# Danio rerio trdn, Triadin [E7F0C1]

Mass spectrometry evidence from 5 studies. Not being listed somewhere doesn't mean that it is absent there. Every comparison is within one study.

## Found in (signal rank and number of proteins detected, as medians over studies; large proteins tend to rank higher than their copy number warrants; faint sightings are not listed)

atrium | no. 960 of 5300 (1 study)
ventricle | no. 950 of 5000 (1 study)
larval trunk | no. 1600 of 5700 (1 study)
embryo | no. 2000 of 7700 (1 study)
larva | no. 2900 of 6000 (1 study)

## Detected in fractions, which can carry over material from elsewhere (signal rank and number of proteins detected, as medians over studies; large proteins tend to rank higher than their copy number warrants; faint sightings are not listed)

skeletal muscle, mitochondria | no. 200 of 1100 (1 study)